Title: Bos taurus LOC532875 (AAA domain-containing protein)

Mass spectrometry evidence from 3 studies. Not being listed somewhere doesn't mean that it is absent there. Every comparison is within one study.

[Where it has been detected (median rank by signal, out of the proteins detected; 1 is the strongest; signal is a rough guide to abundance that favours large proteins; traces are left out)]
sperm — #440 of 2500 (1 study)
myoblasts — #2900 of 4800 (1 study)

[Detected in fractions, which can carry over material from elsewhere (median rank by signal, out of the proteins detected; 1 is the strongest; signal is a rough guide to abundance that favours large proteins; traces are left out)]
heart, mitochondria — #600 of 3500 (1 study)

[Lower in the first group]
conventional differentiation medium vs undifferentiated myoblasts in myoblast medium [primary bovine myoblast lines derived from skeletal muscle and expanded in culture]: 1.7x (n=2)